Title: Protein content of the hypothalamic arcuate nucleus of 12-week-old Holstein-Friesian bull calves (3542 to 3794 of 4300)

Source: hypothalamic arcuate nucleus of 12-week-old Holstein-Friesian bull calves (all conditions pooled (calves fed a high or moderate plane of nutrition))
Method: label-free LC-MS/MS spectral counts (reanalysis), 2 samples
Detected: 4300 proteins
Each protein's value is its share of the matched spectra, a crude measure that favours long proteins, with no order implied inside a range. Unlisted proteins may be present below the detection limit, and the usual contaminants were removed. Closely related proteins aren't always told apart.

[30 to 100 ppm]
gene name,description
A0AAA9S9T4,"Inositol 1,4,5-trisphosphate receptor"
A0ABI0NST6,SoHo domain-containing protein
A6QQF5,Quinone oxidoreductase-like protein 2
ABI2,Abl interactor 2
ABRACL,Costars family protein ABRACL
ACBD5,Acyl-CoA-binding domain-containing protein 5
ADAM10,Disintegrin and metalloproteinase domain-containing protein 10
ADPRH,ADP-ribosylhydrolase ARH1
AGPAT1,1-acyl-sn-glycerol-3-phosphate acyltransferase alpha
AKAP10,"A-kinase anchor protein 10, mitochondrial"
AKT2,non-specific serine/threonine protein kinase
ALG5,Dolichyl-phosphate beta-glucosyltransferase
ALOX5AP,Arachidonate 5-lipoxygenase-activating protein
ANKRD44,Ankyrin repeat domain 44
ANTXR1,Anthrax toxin receptor
APBB1,Amyloid beta protein binding family B member 1
ARMC6,Armadillo repeat-containing protein 6
ATCAY,ATCAY kinesin light chain interacting caytaxin
ATG5,Autophagy protein 5
ATP5MF,"ATP synthase F(0) complex subunit f, mitochondrial"
ATP6AP1,V-type proton ATPase subunit S1
ATPAF1,ATP synthase mitochondrial F1 complex assembly factor 1
BCAS3,BCAS3 microtubule associated cell migration factor
BCCIP,BRCA2 and CDKN1A-interacting protein
BCHE,Cholinesterase
BCL2L13,BCL2 like 13
BET1,BET1 homolog
C1QTNF4,Complement C1q tumor necrosis factor-related protein 4
C1R,Complement C1r subcomponent
C4BPA,C4b-binding protein alpha chain
CALCOCO1,Calcium-binding and coiled-coil domain-containing protein 1
CCDC88A,Coiled-coil domain containing 88A
CCNY,Cyclin Y
CD2BP2,CD2 antigen cytoplasmic tail-binding protein 2
CD47,Leukocyte surface antigen CD47
CD74,Ia antigen-associated invariant chain
CDC73,Parafibromin
CEP41,Centrosomal protein of 41 kDa
CEP43,Centrosomal protein 43
CHMP2B,Charged multivesicular body protein 2b
CHMP7,Charged multivesicular body protein 7
CLDN11,Claudin-11
CLIC2,Chloride intracellular channel protein 2
CLSTN1,Calsyntenin-1
CMTM5,CKLF-like MARVEL transmembrane domain containing 5
CNOT9,CCR4-NOT transcription complex subunit 9
CNR1,Cannabinoid receptor 1
COA6,Cytochrome c oxidase assembly factor 6 homolog
COASY,Bifunctional coenzyme A synthase
COMMD6,COMM domain-containing protein 6
COQ8A,"Atypical kinase COQ8A, mitochondrial"
CPSF3,Cleavage and polyadenylation specificity factor subunit 3
CRELD1,Protein disulfide isomerase CRELD1
CRYZL1,Quinone oxidoreductase-like protein 1
CTCF,Transcriptional repressor CTCF
CUL7,Cullin 7
CYBB,NADPH oxidase 2
CYBRD1,Plasma membrane ascorbate-dependent reductase CYBRD1
CYLD,Ubiquitin carboxyl-terminal hydrolase CYLD
DAD1,Dolichyl-diphosphooligosaccharide--protein glycosyltransferase subunit DAD1
DAGLA,Diacylglycerol lipase-alpha
DDR2,Discoidin domain-containing receptor 2
DOCK1,Dedicator of cytokinesis 1
DPH5,Diphthine methyl ester synthase
DPM1,Dolichol-phosphate mannosyltransferase subunit 1
DPM3,Dolichol-phosphate mannosyltransferase subunit 3
DRAP1,Dr1-associated corepressor
DSG2,Desmoglein 2
EFEMP1,EGF-containing fibulin-like extracellular matrix protein 1
EIF2B2,Translation initiation factor eIF2B subunit beta
EIF2B5,Translation initiation factor eIF2B subunit epsilon
ENPP4,Bis(5'-adenosyl)-triphosphatase ENPP4
ENSA,Alpha-endosulfine
ENTPD1,Ectonucleoside triphosphate diphosphohydrolase 1
ERBB4,Receptor protein-tyrosine kinase
EXOC6B,Exocyst complex component
EXTL2,Exostosin-like 2
F13A1,Coagulation factor XIII A chain
FAM171A1,Family with sequence similarity 171 member A1
FBL,FBL protein
FBXO2,F-box only protein 2
FBXO6,F-box only protein 6
FLAD1,FAD synthase
GAPDHS,"Glyceraldehyde-3-phosphate dehydrogenase, testis-specific"
GBA2,Non-lysosomal glucosylceramidase
GFER,Sulfhydryl oxidase
GLRX5,"Glutaredoxin-related protein 5, mitochondrial"
GLT8D1,Glycosyltransferase 8 domain-containing protein 1
GNG5,Guanine nucleotide-binding protein G(I)/G(S)/G(O) subunit gamma-5
HAT1,Histone acetyltransferase type B catalytic subunit
HCCS,Holocytochrome c-type synthase
HMGB3,High mobility group protein B3
HOPX,Homeodomain-only protein
HRAS,small monomeric GTPase
IGF2BP2,Insulin-like growth factor 2 mRNA-binding protein 2
IRF2BP2,Interferon regulatory factor 2 binding protein 2
ITCH,E3 ubiquitin-protein ligase
ITGB5,Integrin beta-5
IWS1,"Interacts with SUPT6H, CTD assembly factor 1"
JAGN1,Protein jagunal homolog 1
KRR1,KRR1 small subunit processome component homolog
KYAT1,Kynurenine aminotransferase 1
L3HYPDH,Trans-L-3-hydroxyproline dehydratase
LAMTOR3,Ragulator complex protein LAMTOR3
LBP,Lipopolysaccharide-binding protein
LDHD,"Probable D-lactate dehydrogenase, mitochondrial"
LINGO1,Leucine rich repeat and Ig domain containing 1
LOC101903026,Low molecular weight phosphotyrosine protein phosphatase
LOC510369,Hypoxanthine phosphoribosyltransferase
LOC515333,Multidrug resistance-associated protein 4
LYSMD1,LysM and putative peptidoglycan-binding domain-containing protein 1
LYSMD2,LysM and putative peptidoglycan-binding domain-containing protein 2
MAGOHB,Protein mago nashi homolog 2
MAP7D2,MAP7 domain containing 2
MCM4,DNA replication licensing factor MCM4
MECR,"Enoyl-[acyl-carrier-protein] reductase, mitochondrial"
MICALL1,MICAL-like protein 1
MICU3,Mitochondrial calcium uptake family member 3
MKRN1,RING-type E3 ubiquitin transferase
MLYCD,"Malonyl-CoA decarboxylase, mitochondrial"
MMRN2,Multimerin-2
MOB2,MOB kinase activator 2
MOSPD2,Motile sperm domain containing 2
MRPS35,Small ribosomal subunit protein mS35
MRTFB,Myocardin related transcription factor B
MTFR1L,Mitochondrial fission regulator 1-like
MTRES1,Mitochondrial transcription rescue factor 1
MYBBP1A,MYB binding protein 1a
NAP1L5,Nucleosome assembly protein 1-like 5
NARS2,Asparaginyl-tRNA synthetase
NEB,Nebulin
NENF,Neudesin
NFIA,Nuclear factor 1
NHP2,H/ACA ribonucleoprotein complex subunit 2
NIPAL3,NIPA like domain containing 3
NOL3,Nucleolar protein 3
Notch2,Neurogenic locus notch homolog protein 2
NPTX1,Neuronal pentraxin 1
NRBP2,Nuclear receptor-binding protein 2
NRXN3,Neurexin-3-beta
NTAQ1,Protein N-terminal glutamine amidohydrolase
ODR4,Protein odr-4 homolog
P2RY12,"Purinergic receptor P2Y, G-protein coupled, 12"
PALLD,"Palladin, cytoskeletal associated protein"
PALMD,Palmdelphin
PAWR,Pro-apoptotic WT1 regulator
PCDH17,Protocadherin 17
PCOLCE,Procollagen C-endopeptidase enhancer
PCP4L1,Purkinje cell protein 4-like protein 1
PDE4D,Phosphodiesterase
PDYN,Proenkephalin-B
PHAX,Phosphorylated adapter RNA export protein
PIGK,GPI-anchor transamidase
PIK3CA,"Phosphatidylinositol 4,5-bisphosphate 3-kinase catalytic subunit alpha isoform"
PITPNM2,Phosphatidylinositol transfer protein membrane associated 2
PITX1,Homeobox protein
PKN1,Serine/threonine-protein kinase N1
PLEKHA5,Pleckstrin homology domain containing A5
PLEKHO2,Pleckstrin homology domain-containing family O member 2
PM20D2,Xaa-Arg dipeptidase
PPIH,Peptidyl-prolyl cis-trans isomerase H
PPIL3,Peptidylprolyl isomerase like 3
PPP1R3D,Protein phosphatase 1 regulatory subunit
PPP2R5B,Serine/threonine-protein phosphatase 2A 56 kDa regulatory subunit
PRKCI,Protein kinase C
PROS1,Vitamin K-dependent protein S
PRPF38A,Pre-mRNA-splicing factor 38A
PRRC2A,Proline rich coiled-coil 2A
PSMB8,Proteasome subunit beta type-8
PSPH,Phosphoserine phosphatase
PTGS1,Prostaglandin G/H synthase 1
PTPN5,protein-tyrosine-phosphatase
PTS,6-pyruvoyl tetrahydrobiopterin synthase
PUDP,Pseudouridine 5'-phosphatase
PURB,Purine rich element binding protein B
Q27988,Nonmuscle myosin heavy chain B
RAB28,Ras-related protein Rab-28
RABEPK,Rab9 effector protein with kelch motifs
RARRES2,Retinoic acid receptor responder protein 2
RASA2,Ras GTPase-activating protein 2
RBCK1,RanBP-type and C3HC4-type zinc finger-containing protein 1
RBM22,Pre-mRNA-splicing factor RBM22
RBSN,"Rabenosyn, RAB effector"
RCSD1,CapZ-interacting protein
REEP1,Receptor expression-enhancing protein
RFK,Riboflavin kinase
RHOB,Rho-related GTP-binding protein RhoB
RING1,E3 ubiquitin-protein ligase RING1
RPL18A,Large ribosomal subunit protein eL20
RPL35,Large ribosomal subunit protein uL29
RTN3,Reticulon-3
RWDD1,RWD domain-containing protein 1
S100A13,Protein S100-A13
SEC24B,"SEC24 homolog B, COPII coat complex component"
SERPINA3-3,Serpin A3-3
SF3B4,Splicing factor 3B subunit 4
SH3BGRL3,SH3 domain-binding glutamic acid-rich-like protein 3
SIN3A,Paired amphipathic helix protein Sin3a
SLC25A10,Mitochondrial dicarboxylate carrier
SLC25A27,Mitochondrial uncoupling protein 4
SLC29A1,Solute carrier family 29 member 1
SLC6A17,Sodium-dependent neutral amino acid transporter SLC6A17
SLC9A9,Sodium/hydrogen exchanger
SMNDC1,Survival of motor neuron-related-splicing factor 30
SMOC1,SPARC related modular calcium binding 1
SNAPIN,Biogenesis of lysosome-related organelles complex 1 subunit 7
SNX7,Sorting nexin 7
SPG7,Mitochondrial inner membrane m-AAA protease component paraplegin
SPIN1,Spindlin 1
SPRYD7,SPRY domain-containing protein 7
SRRM1,Serine/arginine repetitive matrix protein 1
STRN4,Striatin-4
STX18,Syntaxin 18
SUGP1,SURP and G-patch domain-containing protein 1
TAOK2,Serine/threonine-protein kinase TAO2
TBC1D22A,TBC1 domain family member 22A
TBC1D23,TBC1 domain family member 23
TESC,Calcineurin B homologous protein 3
TEX264,Testis expressed 264
THSD7A,Thrombospondin type-1 domain-containing protein 7A
TINAGL1,Tubulointerstitial nephritis antigen like 1
TMCC3,Transmembrane and coiled-coil domain family 3
TMED1,Transmembrane emp24 domain-containing protein 1
TMED5,Transmembrane emp24 domain-containing protein 5
TMEM106B,Transmembrane protein 106B
TMEM109,Transmembrane protein 109
TMEM119,Transmembrane protein 119
TMEM126A,Transmembrane protein 126A
TMEM201,Transmembrane protein 201
TMEM63C,Transmembrane protein 63C
TOR1AIP2,TOR1AIP2 protein
TP53I11,Tumor protein p53-inducible protein 11
TRH,Pro-thyrotropin-releasing hormone
TRIM47,E3 ubiquitin-protein ligase TRIM47
TRIM5,Tripartite motif containing 5
TRMT10C,tRNA methyltransferase 10 homolog C
TSC22D4,TSC22 domain family member 4
TSPAN14,Tetraspanin
TTC7B,Tetratricopeptide repeat protein 7B
UBTD2,Ubiquitin domain-containing protein 2
VASN,Vasorin
VKORC1,Vitamin K epoxide reductase complex subunit 1
VMA21,Vacuolar ATPase assembly integral membrane protein VMA21
VPS37C,VPS37C subunit of ESCRT-I
WDR17,WD repeat domain 17
WDR18,WD repeat-containing protein 18
YIPF3,Protein YIPF3
YIPF5,Protein YIPF5
ZC3H15,Zinc finger CCCH domain-containing protein 15
ZC3H18,Zinc finger CCCH-type containing 18
ZC3H4,Zinc finger CCCH domain-containing protein 4
ZC3HC1,Zinc finger C3HC-type containing 1
ZFYVE16,Zinc finger FYVE domain-containing protein 16